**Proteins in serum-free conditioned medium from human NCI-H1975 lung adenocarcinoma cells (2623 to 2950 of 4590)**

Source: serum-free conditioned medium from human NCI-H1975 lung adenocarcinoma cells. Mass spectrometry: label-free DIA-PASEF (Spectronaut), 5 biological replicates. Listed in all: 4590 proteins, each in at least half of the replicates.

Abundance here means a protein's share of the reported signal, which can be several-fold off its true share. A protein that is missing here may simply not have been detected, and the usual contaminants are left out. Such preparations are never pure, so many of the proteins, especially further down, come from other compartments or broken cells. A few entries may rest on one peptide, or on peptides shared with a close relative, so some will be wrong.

| Rank | Gene | Abundance (ppm) | Seen in | Usual location |
| --- | --- | --- | --- | --- |
| 2623 | B3GALT6 | 30 | 4/5 | Golgi |
| 2624 | SLC4A7 | 30 | 5/5 | basolateral cell membrane and apical cell membrane |
| 2625 | NCBP2 | 30 | 5/5 | nucleus and cytoplasm |
| 2626 | WNK1 | 30 | 5/5 | cytoplasm and nucleus |
| 2627 | CWC27 | 30 | 5/5 | nucleus |
| 2628 | FKBP2 | 30 | 5/5 | endoplasmic reticulum |
| 2629 | TP53RK | 30 | 5/5 | cytoplasm and nucleus |
| 2630 | PRRC1 | 30 | 5/5 | Golgi and cytoplasm |
| 2631 | C5orf22 | 30 | 5/5 |  |
| 2632 | DRG1 | 30 | 5/5 | nucleus and cytoplasm |
| 2633 | POP7 | 30 | 5/5 | nucleus and nucleolus |
| 2634 | PON2 | 30 | 5/5 | membrane |
| 2635 | CNPY3 | 30 | 5/5 | endoplasmic reticulum |
| 2636 | PSEN1 | 30 | 5/5 | endoplasmic reticulum and Golgi |
| 2637 | TOP1 | 30 | 5/5 | nucleus and nucleolus |
| 2638 | MINK1 | 30 | 5/5 | cytoplasm and postsynaptic density |
| 2639 | LMO7 | 30 | 5/5 |  |
| 2640 | HADHA | 30 | 5/5 | mitochondrion |
| 2641 | SEL1L | 30 | 5/5 | endoplasmic reticulum |
| 2642 | WDR4 | 30 | 5/5 | nucleus and chromosome |
| 2643 | BMP2 | 30 | 5/5 | secreted |
| 2644 | GOLGB1 | 30 | 5/5 | Golgi |
| 2645 | CHCHD3 | 30 | 5/5 | mitochondrion and cytoplasm |
| 2646 | ALDH7A1 | 30 | 5/5 | cytoplasm and cytosol |
| 2647 | SLC25A3 | 29 | 5/5 | mitochondrion |
| 2648 | MYO7B | 29 | 3/5 | cytoplasm and cytoskeleton |
| 2649 | MPZL2 | 29 | 5/5 | membrane |
| 2650 | COX7A2 | 29 | 4/5 | mitochondrion |
| 2651 | SMARCB1 | 29 | 5/5 | nucleus |
| 2652 | BAIAP2 | 29 | 5/5 | cytoplasm and membrane |
| 2653 | GMDS | 29 | 5/5 |  |
| 2654 | CAMK2B | 29 | 5/5 | cytoplasm and cytoskeleton |
| 2655 | TMEM43 | 29 | 5/5 | endoplasmic reticulum and nucleus |
| 2656 | CXADR | 29 | 5/5 | cell membrane and basolateral cell membrane |
| 2657 | CCDC9 | 29 | 5/5 |  |
| 2658 | ERBB2 | 29 | 5/5 | cell membrane and cell projection |
| 2659 | NRG1 | 29 | 5/5 | cell membrane and secreted |
| 2660 | IDH2 | 29 | 5/5 | mitochondrion |
| 2661 | CCZ1B/CCZ1 | 29 | 5/5 | lysosome |
| 2662 | SEC22B | 29 | 5/5 | endoplasmic reticulum and Golgi |
| 2663 | CHERP | 29 | 5/5 | cytoplasm and perinuclear region |
| 2664 | RAD50 | 29 | 5/5 | nucleus and chromosome |
| 2665 | PYCR2 | 29 | 5/5 | cytoplasm and mitochondrion |
| 2666 | RFC4 | 29 | 5/5 | nucleus |
| 2667 | RAB8A | 29 | 5/5 | cell membrane and Golgi |
| 2668 | NID1 | 29 | 5/5 | secreted and extracellular space |
| 2669 | RPL38 | 29 | 5/5 | cytoplasm |
| 2670 | GNPDA2 | 29 | 5/5 | cytoplasm |
| 2671 | UQCRC1 | 29 | 5/5 | mitochondrion |
| 2672 | PSME4 | 29 | 5/5 | cytoplasm and cytosol |
| 2673 | MAPRE2 | 29 | 4/5 | cytoplasm and cytoskeleton |
| 2674 | DOCK7 | 29 | 5/5 | cell projection and axon |
| 2675 | NCAPG | 29 | 5/5 | nucleus and cytoplasm |
| 2676 | TTC4 | 29 | 5/5 | nucleus and nucleoplasm |
| 2677 | PPWD1 | 29 | 5/5 | nucleus |
| 2678 | EXOC8 | 29 | 5/5 | cytoplasm and perinuclear region |
| 2679 | ZCCHC8 | 29 | 5/5 | nucleus and nucleoplasm |
| 2680 | CUL4B | 29 | 5/5 | cytoplasm and nucleus |
| 2681 | IFT25 | 29 | 5/5 | cell projection and cilium |
| 2682 | ABRAXAS2 | 29 | 5/5 | cytoplasm and nucleus |
| 2683 | HSD17B4 | 29 | 5/5 | peroxisome |
| 2684 | KIAA1217 | 29 | 5/5 | cytoplasm and cytoskeleton |
| 2685 | IPO11 | 29 | 5/5 | cytoplasm and nucleus |
| 2686 | SMARCA5 | 29 | 5/5 | nucleus and chromosome |
| 2687 | SCAMP3 | 29 | 5/5 | membrane |
| 2688 | CELSR1 | 29 | 5/5 | cell membrane |
| 2689 | STK3 | 29 | 5/5 | cytoplasm and nucleus |
| 2690 | EXOSC1 | 29 | 5/5 | nucleus and nucleolus |
| 2691 | ASCC1 | 29 | 5/5 | nucleus |
| 2692 | CSNK1D | 29 | 5/5 | cytoplasm and nucleus |
| 2693 | AAK1 | 29 | 5/5 | cell membrane and membrane |
| 2694 | PNPT1 | 28 | 5/5 | cytoplasm and mitochondrion |
| 2695 | STX12 | 28 | 5/5 | endosome membrane and Golgi |
| 2696 | ERI3 | 28 | 5/5 |  |
| 2697 | NAPG | 28 | 5/5 | membrane and Golgi |
| 2698 | CBX5 | 28 | 5/5 | nucleus and chromosome |
| 2699 | PHB1 | 28 | 5/5 | mitochondrion and nucleus |
| 2700 | PTPN23 | 28 | 5/5 | nucleus and cytoplasm |
| 2701 | LLPH | 28 | 5/5 | nucleus and nucleolus |
| 2702 | NDC80 | 28 | 4/5 | nucleus and chromosome |
| 2703 | EXOSC7 | 28 | 5/5 | nucleus and nucleolus |
| 2704 | ZNF428 | 28 | 5/5 |  |
| 2705 | CUL2 | 28 | 5/5 | nucleus |
| 2706 | BOLA1 | 28 | 4/5 | mitochondrion |
| 2707 | FBL | 28 | 5/5 | nucleus and nucleolus |
| 2708 | PAPSS2 | 28 | 5/5 |  |
| 2709 | ATG16L1 | 28 | 5/5 | cytoplasm and preautophagosomal structure membrane |
| 2710 | SSU72 | 28 | 5/5 | nucleus and cytoplasm |
| 2711 | DCTD | 28 | 5/5 |  |
| 2712 | BAG5 | 28 | 5/5 |  |
| 2713 | AARSD1 | 28 | 5/5 | cytoplasm |
| 2714 | HACL1 | 28 | 3/5 | peroxisome |
| 2715 | SAAL1 | 28 | 4/5 | nucleus |
| 2716 | NDUFAB1 | 28 | 5/5 | mitochondrion |
| 2717 | NT5C | 28 | 5/5 | cytoplasm |
| 2718 | POMP | 28 | 5/5 | cytoplasm and cytosol |
| 2719 | HP1BP3 | 28 | 5/5 | nucleus and chromosome |
| 2720 | WDHD1 | 28 | 5/5 | nucleus and nucleoplasm |
| 2721 | ANKMY2 | 28 | 5/5 | cell projection and cilium |
| 2722 | CHMP4C | 28 | 5/5 | cytoplasm and cytosol |
| 2723 | FHL1 | 28 | 5/5 | cytoplasm and nucleus |
| 2724 | DLGAP4 | 28 | 5/5 | membrane |
| 2725 | STAT6 | 28 | 5/5 | cytoplasm and nucleus |
| 2726 | DDX39A | 28 | 4/5 | nucleus and cytoplasm |
| 2727 | CCDC97 | 28 | 3/5 | nucleus |
| 2728 | ENTPD6 | 28 | 5/5 | Golgi and secreted |
| 2729 | TRAPPC2L | 28 | 5/5 | cytoplasm and perinuclear region |
| 2730 | PDCL3 | 28 | 5/5 | cytoplasm and perinuclear region |
| 2731 | CCNK | 28 | 5/5 | nucleus |
| 2732 | TRIM16 | 28 | 5/5 | cytoplasm |
| 2733 | CBLN4 | 28 | 3/5 | secreted and synapse |
| 2734 | DEFB1 | 28 | 4/5 | secreted and membrane |
| 2735 | DHRS4 | 28 | 4/5 | peroxisome and nucleus |
| 2736 | ABR | 28 | 5/5 | cell projection and dendritic spine |
| 2737 | WDR18 | 28 | 5/5 | nucleus and nucleolus |
| 2738 | MICALL2 | 28 | 5/5 | cell membrane and cell junction |
| 2739 | TAOK1 | 28 | 5/5 | cytoplasm |
| 2740 | HBS1L | 28 | 5/5 | cytoplasm |
| 2741 | ATP2B4 | 27 | 5/5 | cell membrane and cell projection |
| 2742 | PEG10 | 27 | 5/5 | extracellular vesicle membrane and cytoplasm |
| 2743 | SAR1B | 27 | 4/5 | endoplasmic reticulum and Golgi |
| 2744 | FERMT1 | 27 | 5/5 | cytoplasm and cytoskeleton |
| 2745 | RNMT | 27 | 5/5 | nucleus |
| 2746 | EIF2AK2 | 27 | 5/5 | cytoplasm and nucleus |
| 2747 | DKC1 | 27 | 5/5 | nucleus and nucleolus |
| 2748 | PTPRJ | 27 | 5/5 | cell membrane and cell projection |
| 2749 | RPS24 | 27 | 5/5 | cytoplasm and nucleus |
| 2750 | AP3D1 | 27 | 5/5 | cytoplasm and Golgi |
| 2751 | KCTD5 | 27 | 5/5 | cytoplasm and cytosol |
| 2752 | THG1L | 27 | 5/5 | cytoplasm and mitochondrion |
| 2753 | CNPY4 | 27 | 4/5 | secreted |
| 2754 | NOP14 | 27 | 5/5 | nucleus and nucleolus |
| 2755 | ASMTL | 27 | 5/5 |  |
| 2756 | CTSF | 27 | 5/5 | lysosome |
| 2757 | ENOSF1 | 27 | 5/5 | mitochondrion |
| 2758 | MAP7D1 | 27 | 5/5 | cytoplasm and cytoskeleton |
| 2759 | SPATS2L | 27 | 5/5 | cytoplasm and nucleus |
| 2760 | SURF4 | 27 | 4/5 | endoplasmic reticulum and Golgi |
| 2761 | NAA35 | 27 | 5/5 | cytoplasm |
| 2762 | BCR | 27 | 5/5 | postsynaptic density and cell projection |
| 2763 | UTP4 | 27 | 4/5 | nucleus and nucleolus |
| 2764 | ZFR | 27 | 5/5 | nucleus and cytoplasm |
| 2765 | UBR4 | 27 | 5/5 | cytoplasm and cytoskeleton |
| 2766 | ZSCAN18 | 27 | 5/5 | nucleus |
| 2767 | GGPS1 | 27 | 5/5 | cytoplasm and perinuclear region |
| 2768 | DNM1 | 27 | 4/5 | cell membrane and membrane |
| 2769 | GOLIM4 | 27 | 5/5 | Golgi and endosome membrane |
| 2770 | ITGB4 | 27 | 5/5 | cell membrane and cell junction |
| 2771 | DENND10P1/DENND10 | 27 | 5/5 | late endosome |
| 2772 | CEMIP2 | 27 | 5/5 | cell membrane |
| 2773 | TIMM8A | 27 | 5/5 | mitochondrion |
| 2774 | MCFD2 | 27 | 5/5 | endoplasmic reticulum and Golgi |
| 2775 | SCFD1 | 27 | 5/5 | cytoplasm and endoplasmic reticulum |
| 2776 | SYAP1 | 27 | 5/5 | cytoplasm and perinuclear region |
| 2777 | TNS3 | 27 | 5/5 | cell junction and focal adhesion |
| 2778 | MPRIP | 27 | 5/5 | cytoplasm and cytoskeleton |
| 2779 | PDHA2 | 27 | 3/5 | mitochondrion |
| 2780 | LRP11 | 27 | 5/5 | membrane |
| 2781 | CD151 | 27 | 5/5 | cell membrane |
| 2782 | BPNT2 | 27 | 5/5 | Golgi |
| 2783 | SLC35B2 | 27 | 5/5 | Golgi |
| 2784 | DDRGK1 | 27 | 5/5 | endoplasmic reticulum |
| 2785 | DHX36 | 27 | 5/5 | nucleus and cytoplasm |
| 2786 | ATP5F1C | 27 | 5/5 | mitochondrion |
| 2787 | ZFAND6 | 27 | 5/5 | cytoplasm |
| 2788 | NEDD4L | 26 | 5/5 | cytoplasm and Golgi |
| 2789 | PPL | 26 | 5/5 | cell junction and desmosome |
| 2790 | POLDIP3 | 26 | 5/5 | nucleus and cytoplasm |
| 2791 | CHD4 | 26 | 5/5 | nucleus and cytoplasm |
| 2792 | VASP | 26 | 5/5 | cytoplasm and cytoskeleton |
| 2793 | HTATSF1 | 26 | 5/5 | nucleus and chromosome |
| 2794 | IL6ST | 26 | 5/5 | cell membrane and secreted |
| 2795 | VAMP3 | 26 | 5/5 | early endosome membrane and recycling endosome membrane |
| 2796 | TNPO3 | 26 | 5/5 | nucleus and cytoplasm |
| 2797 | HEXIM1 | 26 | 5/5 | nucleus and cytoplasm |
| 2798 | PHACTR4 | 26 | 5/5 | cytoplasm and cell projection |
| 2799 | CHMP4A | 26 | 5/5 | cytoplasmic vesicle membrane and late endosome membrane |
| 2800 | GNE | 26 | 5/5 | cytoplasm and cytosol |
| 2801 | PRCC | 26 | 5/5 | nucleus |
| 2802 | GAR1 | 26 | 5/5 | nucleus and nucleolus |
| 2803 | TRIM33 | 26 | 5/5 | nucleus |
| 2804 | HS6ST1 | 26 | 5/5 | membrane |
| 2805 | EEA1 | 26 | 5/5 | cytoplasm and early endosome membrane |
| 2806 | RASAL2 | 26 | 5/5 |  |
| 2807 | MAP2K3 | 26 | 5/5 |  |
| 2808 | TOR1AIP1 | 26 | 5/5 | nucleus |
| 2809 | AP1G2 | 26 | 5/5 | Golgi and cytoplasmic vesicle membrane |
| 2810 | TSFM | 26 | 5/5 | mitochondrion |
| 2811 | NQO2 | 26 | 5/5 | cytoplasm |
| 2812 | KIRREL1 | 26 | 5/5 | cell membrane |
| 2813 | MPHOSPH10 | 26 | 4/5 | nucleus and nucleolus |
| 2814 | TAOK3 | 26 | 5/5 | cytoplasm and cell membrane |
| 2815 | TKFC | 26 | 5/5 |  |
| 2816 | CFAP58 | 26 | 4/5 | cell projection and cilium |
| 2817 | TACC2 | 26 | 5/5 | cytoplasm and nucleus |
| 2818 | CES1 | 26 | 5/5 | endoplasmic reticulum and cytoplasm |
| 2819 | ADAMTS12 | 26 | 4/5 | secreted and extracellular space |
| 2820 | APIP | 26 | 5/5 | cytoplasm |
| 2821 | UBE3C | 26 | 5/5 |  |
| 2822 | IGBP1 | 26 | 5/5 | cytoplasm |
| 2823 | LZIC | 26 | 5/5 |  |
| 2824 | ACVR1 | 26 | 5/5 | membrane |
| 2825 | NECTIN4 | 26 | 5/5 | cell membrane and cell junction |
| 2826 | SLC20A2 | 26 | 5/5 | cell membrane and apical cell membrane |
| 2827 | CORO1A | 26 | 5/5 | cytoplasm and cytoskeleton |
| 2828 | B3GNT5 | 26 | 5/5 | Golgi |
| 2829 | C1R | 25 | 5/5 | secreted and cell surface |
| 2830 | GOLPH3L | 25 | 5/5 | Golgi |
| 2831 | MOCOS | 25 | 4/5 |  |
| 2832 | SCAMP4 | 25 | 5/5 | membrane |
| 2833 | DNAJC17 | 25 | 5/5 | cytoplasm and nucleus |
| 2834 | SLC2A3 | 25 | 5/5 | cell membrane and perikaryon |
| 2835 | POLD4 | 25 | 5/5 | nucleus |
| 2836 | HDHD2 | 25 | 5/5 |  |
| 2837 | VAMP7 | 25 | 5/5 | cytoplasmic vesicle and secretory vesicle membrane |
| 2838 | HSBP1 | 25 | 5/5 | nucleus |
| 2839 | LSM2 | 25 | 5/5 | nucleus |
| 2840 | CAMK2D | 25 | 5/5 | cell membrane and sarcolemma |
| 2841 | UBE2G1 | 25 | 5/5 |  |
| 2842 | TPST1 | 25 | 5/5 | Golgi |
| 2843 | CTNNBL1 | 25 | 5/5 | nucleus and cytoplasm |
| 2844 | MMP1 | 25 | 5/5 | secreted and extracellular space |
| 2845 | CEP170 | 25 | 5/5 | cytoplasm and cytoskeleton |
| 2846 | CLCC1 | 25 | 3/5 | endoplasmic reticulum |
| 2847 | LMAN1 | 25 | 5/5 | endoplasmic reticulum and Golgi |
| 2848 | UBE2B | 25 | 5/5 | cell membrane and nucleus |
| 2849 | RAD21 | 25 | 5/5 | nucleus and chromosome |
| 2850 | TMEM266 | 25 | 5/5 | cell membrane and cell projection |
| 2851 | MUC5AC | 25 | 4/5 | secreted |
| 2852 | IK | 25 | 5/5 | nucleus and nucleoplasm |
| 2853 | RCN2 | 25 | 5/5 | endoplasmic reticulum |
| 2854 | OCLN | 25 | 5/5 | cell membrane and cell junction |
| 2855 | DNAJB6 | 25 | 5/5 | cytoplasm and perinuclear region |
| 2856 | MIA3 | 25 | 5/5 | endoplasmic reticulum |
| 2857 | ATXN2 | 25 | 5/5 | cytoplasm |
| 2858 | PRKAA1 | 25 | 5/5 | cytoplasm and nucleus |
| 2859 | PPP1R11 | 25 | 5/5 |  |
| 2860 | THTPA | 25 | 5/5 | cytoplasm |
| 2861 | RIC8A | 25 | 5/5 | cytoplasm and cell cortex |
| 2862 | PTPRG | 25 | 5/5 | membrane |
| 2863 | RBM14 | 25 | 5/5 | nucleus and nucleolus |
| 2864 | LIPH | 25 | 5/5 | secreted and cell membrane |
| 2865 | IGF2BP3 | 25 | 5/5 | nucleus and cytoplasm |
| 2866 | OTULIN | 25 | 5/5 | cytoplasm |
| 2867 | KEAP1 | 25 | 4/5 | cytoplasm and nucleus |
| 2868 | UBE2O | 25 | 5/5 | cytoplasm and nucleus |
| 2869 | POLR2D | 25 | 5/5 | nucleus |
| 2870 | NELFB | 25 | 5/5 | nucleus |
| 2871 | IFI16 | 25 | 5/5 | nucleus and cytoplasm |
| 2872 | PRPF3 | 25 | 5/5 | nucleus |
| 2873 | BABAM1 | 25 | 5/5 | cytoplasm and nucleus |
| 2874 | GINS1 | 25 | 5/5 | nucleus and chromosome |
| 2875 | VTI1A | 25 | 5/5 | cytoplasmic vesicle and Golgi |
| 2876 | GCN1 | 25 | 5/5 | cytoplasm |
| 2877 | COG5 | 25 | 5/5 | cytoplasm and cytosol |
| 2878 | COL12A1 | 25 | 5/5 | secreted and extracellular space |
| 2879 | MZT2B/MZT2A | 25 | 5/5 | cytoplasm and cytoskeleton |
| 2880 | RPA3 | 25 | 5/5 | nucleus |
| 2881 | MPHOSPH8 | 25 | 4/5 | nucleus and chromosome |
| 2882 | NPTXR | 24 | 5/5 | membrane |
| 2883 | BPHL | 24 | 5/5 | mitochondrion |
| 2884 | ASPSCR1 | 24 | 5/5 | endomembrane system and endoplasmic reticulum |
| 2885 | DNAJA3 | 24 | 5/5 | mitochondrion and cytoplasm |
| 2886 | MCRIP1 | 24 | 5/5 | nucleus and cytoplasm |
| 2887 | KNSTRN | 24 | 5/5 | nucleus and chromosome |
| 2888 | PMPCA | 24 | 5/5 | mitochondrion |
| 2889 | LUC7L | 24 | 5/5 |  |
| 2890 | LAMTOR5 | 24 | 5/5 | lysosome and cytoplasm |
| 2891 | FAM20B | 24 | 5/5 | Golgi |
| 2892 | POTEKP | 24 | 3/5 | cytoplasm and cytoskeleton |
| 2893 | ACBD3 | 24 | 5/5 | Golgi and mitochondrion |
| 2894 | TTC27 | 24 | 5/5 |  |
| 2895 | DTNB | 24 | 5/5 | cytoplasm and postsynaptic density |
| 2896 | PCID2 | 24 | 5/5 | cytoplasm and nucleus |
| 2897 | HNRNPH2 | 24 | 5/5 | nucleus and nucleoplasm |
| 2898 | EPN3 | 24 | 5/5 | cytoplasm and perinuclear region |
| 2899 | DDB2 | 24 | 5/5 | nucleus and chromosome |
| 2900 | PRPF40A | 24 | 5/5 | nucleus |
| 2901 | C1QL1 | 24 | 3/5 | secreted |
| 2902 | TGOLN2 | 24 | 5/5 | cell membrane and Golgi |
| 2903 | POLR2A | 24 | 5/5 | nucleus and cytoplasm |
| 2904 | TRMT5 | 24 | 5/5 | mitochondrion and nucleus |
| 2905 | MAL2 | 24 | 4/5 | cell membrane and apical cell membrane |
| 2906 | CXCL8 | 24 | 5/5 | secreted |
| 2907 | ARMT1 | 24 | 5/5 |  |
| 2908 | RAPH1 | 24 | 5/5 | cell membrane and cell projection |
| 2909 | LOX | 24 | 5/5 | secreted and extracellular space |
| 2910 | SNTB2 | 24 | 5/5 | membrane and cytoplasmic vesicle |
| 2911 | SNRPC | 24 | 5/5 | nucleus |
| 2912 | ACOT9 | 24 | 5/5 | mitochondrion |
| 2913 | SDHB | 24 | 5/5 | mitochondrion |
| 2914 | PRKAR1B | 24 | 5/5 | cell membrane |
| 2915 | CRLF3 | 24 | 5/5 | cytoplasm |
| 2916 | DLGAP5 | 24 | 4/5 | nucleus and cytoplasm |
| 2917 | LUZP1 | 24 | 5/5 | cytoplasm and cytoskeleton |
| 2918 | NCK2 | 24 | 3/5 | cytoplasm and endoplasmic reticulum |
| 2919 | MATN3 | 24 | 5/5 | secreted |
| 2920 | ARG1 | 24 | 5/5 | cytoplasm and cytoplasmic granule |
| 2921 | SF3B6 | 24 | 5/5 | nucleus |
| 2922 | C1orf122 | 24 | 5/5 |  |
| 2923 | IRF2BP2 | 24 | 5/5 | cytoplasm and nucleus |
| 2924 | SON | 24 | 5/5 | nucleus |
| 2925 | RBM22 | 24 | 5/5 | nucleus and cytoplasm |
| 2926 | TOMM34 | 24 | 5/5 | cytoplasm and mitochondrion |
| 2927 | SPPL2C | 24 | 4/5 | endoplasmic reticulum |
| 2928 | IMMT | 24 | 5/5 | mitochondrion |
| 2929 | EYA3 | 24 | 5/5 | cytoplasm and nucleus |
| 2930 | CDC42EP1 | 24 | 5/5 | endomembrane system and cytoplasm |
| 2931 | DYNLT1 | 24 | 5/5 | Golgi and cytoplasm |
| 2932 | CASP6 | 24 | 5/5 | cytoplasm and nucleus |
| 2933 | MAK16 | 24 | 5/5 | nucleus and nucleolus |
| 2934 | SEPTIN6 | 24 | 5/5 | cytoplasm and cytoskeleton |
| 2935 | PM20D2 | 24 | 5/5 |  |
| 2936 | SSRP1 | 24 | 5/5 | nucleus and nucleolus |
| 2937 | PUS1 | 24 | 5/5 | mitochondrion and nucleus |
| 2938 | FDXR | 24 | 4/5 | mitochondrion |
| 2939 | TBC1D10A | 24 | 5/5 | cell projection and microvillus |
| 2940 | YTHDF3 | 24 | 5/5 | cytoplasm and cytosol |
| 2941 | DRG2 | 24 | 5/5 | nucleus and cytoplasm |
| 2942 | CDH10 | 24 | 4/5 | cell membrane |
| 2943 | ALDH1B1 | 24 | 5/5 | mitochondrion |
| 2944 | PAG1 | 24 | 5/5 | cell membrane |
| 2945 | CYB5B | 23 | 5/5 | mitochondrion |
| 2946 | ACIN1 | 23 | 5/5 | nucleus and nucleoplasm |
| 2947 | LNPEP | 23 | 5/5 | cell membrane and secreted |
| 2948 | ARL6IP1 | 23 | 5/5 | endomembrane system and endoplasmic reticulum |
| 2949 | CCDC50 | 23 | 5/5 | cytoplasm |
| 2950 | KLC2 | 23 | 5/5 | cytoplasm and cytoskeleton |